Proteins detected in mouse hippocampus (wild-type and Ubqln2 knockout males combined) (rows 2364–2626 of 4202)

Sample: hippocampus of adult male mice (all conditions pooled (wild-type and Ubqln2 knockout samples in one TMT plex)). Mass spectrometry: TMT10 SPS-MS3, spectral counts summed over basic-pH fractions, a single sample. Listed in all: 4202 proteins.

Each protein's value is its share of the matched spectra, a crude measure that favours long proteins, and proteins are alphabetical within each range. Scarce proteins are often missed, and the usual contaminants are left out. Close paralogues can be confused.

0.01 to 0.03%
Gene name	Description
Abcd2	ATP-binding cassette sub-family D member 2
Acads	Short-chain specific acyl-CoA dehydrogenase, mitochondrial
Adissp	Adipose-secreted signaling protein
Adk	Adenosine kinase
Agap1	Arf-GAP with GTPase, ANK repeat and PH domain-containing protein 1
Akap17a	A-kinase anchoring protein 17A
Akap8	A-kinase anchor protein 8
Akr7a2	Aflatoxin B1 aldehyde reductase member 2
Aldh18a1	Delta-1-pyrroline-5-carboxylate synthase
Aldh1a1	Aldehyde dehydrogenase 1A1
Aldh4a1	Delta-1-pyrroline-5-carboxylate dehydrogenase, mitochondrial
Als2	Alsin
Amot	Angiomotin
Ankrd27	Ankyrin repeat domain-containing protein 27
Apbb1	Amyloid beta precursor protein binding family B member 1
Apmap	Adipocyte plasma membrane-associated protein
Arhgap33	Rho GTPase-activating protein 33
Ark2n	Protein ARK2N
Armcx4	Armadillo repeat containing, X-linked 4
Arsa	Arylsulfatase A
Arsb	Arylsulfatase B
Aspscr1	Tether containing UBX domain for GLUT4
Atp5f1d	ATP synthase F(1) complex subunit delta, mitochondrial
Atp5mf	ATP synthase F(0) complex subunit f, mitochondrial
Avl9	Late secretory pathway protein AVL9 homolog
Bmerb1	bMERB domain-containing protein 1
Brap	BRCA1-associated protein
Brd4	Bromodomain-containing protein 4
Cbr3	Carbonyl reductase [NADPH] 3
Ccdc9	Coiled-coil domain-containing protein 9
Ccdc91	Coiled-coil domain-containing protein 91
Cd82	CD82 antigen
Cdh10	Cadherin-10
Cdk13	Cyclin-dependent kinase 13
Cdkn1b	Cyclin-dependent kinase inhibitor 1B
Cend1	Cell cycle exit and neuronal differentiation protein 1
Chmp6	Charged multivesicular body protein 6
Chn1	N-chimaerin
Clpx	ATP-dependent clpX-like chaperone, mitochondrial
Clstn3	Calsyntenin-3
Clybl	Citramalyl-CoA lyase, mitochondrial
Cnnm1	Metal transporter CNNM1
Cnnm3	Metal transporter CNNM3
Cnpy3	Protein canopy homolog 3
Cntnap4	Contactin-associated protein-like 4
Cog1	Conserved oligomeric Golgi complex subunit 1
Cops7a	COP9 signalosome complex subunit 7a
Coq5	2-methoxy-6-polyprenyl-1,4-benzoquinol methylase, mitochondrial
Cpne2	Copine-2
Cpox	Oxygen-dependent coproporphyrinogen-III oxidase, mitochondrial
Cpsf2	Cleavage and polyadenylation specificity factor subunit 2
Crat	Carnitine O-acetyltransferase
Creld1	Protein disulfide isomerase Creld1
Crkl	Crk-like protein
Crtc1	CREB-regulated transcription coactivator 1
Cryz	Quinone oxidoreductase
Cstf3	Cleavage stimulation factor subunit 3
Ctnnbl1	Beta-catenin-like protein 1
Cxxc1	CXXC-type zinc finger protein 1
Cyb5r1	NADH-cytochrome b5 reductase 1
Dcc	Netrin receptor DCC
Dcun1d2	DCN1-like protein 2
Ddah2	Putative hydrolase DDAH2
Dennd1a	DENN domain-containing protein 1A
Dhdh	Trans-1,2-dihydrobenzene-1,2-diol dehydrogenase
Dkc1	H/ACA ribonucleoprotein complex subunit DKC1
Dlg5	Disks large homolog 5
Dnaja4	DnaJ homolog subfamily A member 4
Dnajb12	DnaJ homolog subfamily B member 12
Dnajb14	DnaJ homolog subfamily B member 14
Dnajb2	DnaJ homolog subfamily B member 2
Dnajb6	DnaJ homolog subfamily B member 6
Dnal1	Dynein axonemal light chain 1
Dync1i2	Cytoplasmic dynein 1 intermediate chain 2
Ecsit	Evolutionarily conserved signaling intermediate in Toll pathway, mitochondrial
Edc3	Enhancer of mRNA-decapping protein 3
Eefsec	Selenocysteine-specific elongation factor
Ehd4	EH domain-containing protein 4
Eif2b1	Translation initiation factor eIF2B subunit alpha
Elfn1	Protein ELFN1
Elp4	Elongator complex protein 4
Emc8	ER membrane protein complex subunit 8
Enoph1	Enolase-phosphatase E1
Eps15	Epidermal growth factor receptor substrate 15
Erp44	Endoplasmic reticulum resident protein 44
Esyt2	Extended synaptotagmin-2
Fahd2a	Oxaloacetate tautomerase Fahd2a, mitochondrial
Fam162a	Protein FAM162A
Fam177a1	Protein FAM177A1
Fbxo3	F-box only protein 3
G3bp1	Ras GTPase-activating protein-binding protein 1
Gabrb3	Gamma-aminobutyric acid receptor subunit beta-3
Gfm1	Elongation factor G, mitochondrial
Gfod1	Glucose-fructose oxidoreductase domain-containing protein 1
Gga3	ADP-ribosylation factor-binding protein GGA3
Gnpda1	Glucosamine-6-phosphate deaminase 1
Gpc4	Glypican-4
Gpx1	Glutathione peroxidase 1
Grhpr	Glyoxylate reductase/hydroxypyruvate reductase
Grk3	G protein-coupled receptor kinase 3
Gsk3a	Glycogen synthase kinase-3 alpha
Gstz1	Maleylacetoacetate isomerase
Guk1	Guanylate kinase
Habp4	Intracellular hyaluronan-binding protein 4
Hacd3	Very-long-chain (3R)-3-hydroxyacyl-CoA dehydratase 3
Hars2	Histidine--tRNA ligase, mitochondrial
Hba	Hemoglobin subunit alpha
Hccs	Holocytochrome c-type synthase
Hnmt	Histamine N-methyltransferase
Hnrnpa0	Heterogeneous nuclear ribonucleoprotein A0
Homer3	Homer protein homolog 3
Hscb	Iron-sulfur cluster co-chaperone protein HscB
Ilk	Scaffold protein ILK
Islr2	Immunoglobulin superfamily containing leucine-rich repeat protein 2
Itch	E3 ubiquitin-protein ligase Itchy
Jakmip3	Janus kinase and microtubule-interacting protein 3
Jam3	Junctional adhesion molecule C
Jph4	Junctophilin-4
Kcnn2	Small conductance calcium-activated potassium channel protein 2
Kifap3	Kinesin-associated protein 3
Kpna1	Importin subunit alpha-5
Lgals1	Galectin-1
Lgi2	Leucine-rich repeat LGI family member 2
Lman2	Vesicular integral-membrane protein VIP36
Lmcd1	LIM and cysteine-rich domains protein 1
Lrfn1	Leucine-rich repeat and fibronectin type III domain-containing protein 1
Lrrn1	Leucine-rich repeat neuronal protein 1
Lsm14a	Protein LSM14 homolog A
Maco1	Macoilin
Map2k2	Dual specificity mitogen-activated protein kinase kinase 2
Map2k6	Dual specificity mitogen-activated protein kinase kinase 6
Mast3	Microtubule-associated serine/threonine-protein kinase 3
Mcf2l	Guanine nucleotide exchange factor DBS
Mcu	Calcium uniporter protein, mitochondrial
Me2	NAD-dependent malic enzyme, mitochondrial
Metap2	Methionine aminopeptidase 2
Mff	Mitochondrial fission factor
Mfge8	Lactadherin
Mipep	Mitochondrial intermediate peptidase
Mlip	Muscular LMNA-interacting protein
Mms19	MMS19 nucleotide excision repair protein homolog
Mpst	3-mercaptopyruvate sulfurtransferase
Mri1	Methylthioribose-1-phosphate isomerase
Mtcl2	Microtubule cross-linking factor 2
Mtx3	Metaxin
Myo1c	Unconventional myosin-Ic
Myrip	Rab effector MyRIP
N4bp1	NEDD4-binding protein 1
Naga	Alpha-N-acetylgalactosaminidase
Nans	N-acetylneuraminate-9-phosphate synthase
Ncstn	Nicastrin
Ndufaf2	NADH dehydrogenase [ubiquinone] 1 alpha subcomplex assembly factor 2
Ndufs5	NADH dehydrogenase [ubiquinone] iron-sulfur protein 5
Nherf2	Na(+)/H(+) exchange regulatory cofactor NHE-RF2
Nhlrc2	NHL repeat-containing protein 2
Nif3l1	NIF3-like protein 1
Nme7	Nucleoside diphosphate kinase homolog 7
Nop58	Nucleolar protein 58
Npl	N-acetylneuraminate lyase
Nqo1	NAD(P)H dehydrogenase [quinone] 1
Nt5c	5'(3')-deoxyribonucleotidase, cytosolic type
Nt5c3a	Cytosolic 5'-nucleotidase 3A
Ntng2	Netrin-G2
Nudt10	Diphosphoinositol polyphosphate phosphohydrolase 3-alpha
Nup210	Nuclear pore membrane glycoprotein 210
Nyap1	Neuronal tyrosine-phosphorylated phosphoinositide-3-kinase adapter 1
Ociad1	OCIA domain-containing protein 1
Osbpl11	Oxysterol-binding protein-related protein 11
Pag1	Phosphoprotein associated with glycosphingolipid-enriched microdomains 1
Pak2	Serine/threonine-protein kinase PAK 2
Pald1	Paladin
Pbxip1	Pre-B-cell leukemia transcription factor-interacting protein 1
Pcsk1n	ProSAAS
Pcyt1a	Choline-phosphate cytidylyltransferase A
Pdcd4	Programmed cell death protein 4
Pdcd5	Programmed cell death protein 5
Pgrmc1	Membrane-associated progesterone receptor component 1
Pick1	PRKCA-binding protein
Pik3c2a	Phosphatidylinositol 4-phosphate 3-kinase C2 domain-containing subunit alpha
Pik3r1	Phosphatidylinositol 3-kinase regulatory subunit alpha
Plin3	Perilipin-3
Plpp3	Phospholipid phosphatase 3
Plrg1	Pleiotropic regulator 1
Plxna2	Plexin-A2
Ppip5k1	Inositol hexakisphosphate and diphosphoinositol-pentakisphosphate kinase 1
Ppp1r3f	Protein phosphatase 1 regulatory subunit 3F
Ppp2r5c	Serine/threonine-protein phosphatase 2A 56 kDa regulatory subunit gamma isoform
Ppt1	Palmitoyl-protein thioesterase 1
Prag1	Inactive tyrosine-protein kinase PRAG1
Prdx3	Thioredoxin-dependent peroxide reductase, mitochondrial
Prex2	Phosphatidylinositol 3,4,5-trisphosphate-dependent Rac exchanger 2 protein
Prickle1	Prickle-like protein 1
Prkci	Protein kinase C iota type
Prpsap1	Phosphoribosyl pyrophosphate synthase-associated protein 1
Prrc1	Protein PRRC1
Prrt1	Proline-rich transmembrane protein 1
Prune2	Protein prune homolog 2
Prxl2b	Prostamide/prostaglandin F synthase
Ptar1	Protein prenyltransferase alpha subunit repeat containing 1
Ptpn1	Tyrosine-protein phosphatase non-receptor type 1
Ptpn12	Tyrosine-protein phosphatase non-receptor type 12
Q91V76	Ester hydrolase C11orf54 homolog
Rab24	Ras-related protein Rab-24
Rab3b	Ras-related protein Rab-3B
Rad50	DNA repair protein RAD50
Rbm12	RNA-binding protein 12
Rbm3	RNA-binding protein 3
Rbsn	Rabenosyn-5
Rem2	GTP-binding protein REM 2
Rgs12	Regulator of G-protein signaling 12
Rgs6	Regulator of G-protein signaling 6
Rida	2-iminobutanoate/2-iminopropanoate deaminase
Rmdn1	Regulator of microtubule dynamics protein 1
Rnf31	E3 ubiquitin-protein ligase RNF31
Rps5	Small ribosomal subunit protein uS7
Ryr3	Ryanodine receptor 3
Scamp3	Secretory carrier-associated membrane protein 3
Sec62	Translocation protein SEC62
Sema4d	Semaphorin-4D
Serpina1b	Alpha-1-antitrypsin 1-2
Set	Protein SET
Sh3rf1	E3 ubiquitin-protein ligase SH3RF1
Shisa9	Protein shisa-9
Slc30a9	Proton-coupled zinc antiporter SLC30A9, mitochondrial
Slc38a3	Sodium-coupled neutral amino acid transporter 3
Slc4a1ap	Solute carrier family 4 (anion exchanger), member 1, adaptor protein
Smap1	Stromal membrane-associated protein 1
Snrpa1	U2 small nuclear ribonucleoprotein A'
Snx30	Sorting nexin-30
Spen	Msx2-interacting protein
Spg7	Mitochondrial inner membrane m-AAA protease component paraplegin
Spr	Sepiapterin reductase
Srprb	Signal recognition particle receptor subunit beta
Srrm1	Serine/arginine repetitive matrix protein 1
Stau1	Double-stranded RNA-binding protein Staufen homolog 1
Stk39	STE20/SPS1-related proline-alanine-rich protein kinase
Stoml2	Stomatin-like protein 2, mitochondrial
Stox2	Storkhead-box protein 2
Stx12	Syntaxin-12
Stxbp3	Syntaxin-binding protein 3
Stxbp6	Syntaxin-binding protein 6
Tars2	Threonine--tRNA ligase, mitochondrial
Tbc1d22a	TBC1 domain family member 22A
Tbca	Tubulin-specific chaperone A
Tbl2	Transducin beta-like protein 2
Tfam	Transcription factor A, mitochondrial
Thbs4	Thrombospondin-4
Thra	Thyroid hormone receptor alpha
Tial1	Nucleolysin TIAR
Tsc1	Hamartin
Tsc22d1	TSC22 domain family protein 1
Tsn	Translin
Tsnax	Translin-associated protein X
Ttc9	Tetratricopeptide repeat protein 9A
Tut7	Terminal uridylyltransferase 7
Upf3b	UPF3 regulator of nonsense transcripts homolog B (yeast)
Usp54	Ubiquitin carboxyl-terminal hydrolase 54
Vps26a	Vacuolar protein sorting-associated protein 26A
Vps28	Vacuolar protein sorting-associated protein 28 homolog
Wrnip1	ATPase WRNIP1
Wwc1	Protein KIBRA
Zswim8	Zinc finger SWIM domain-containing protein 8
Zw10	Centromere/kinetochore protein zw10 homolog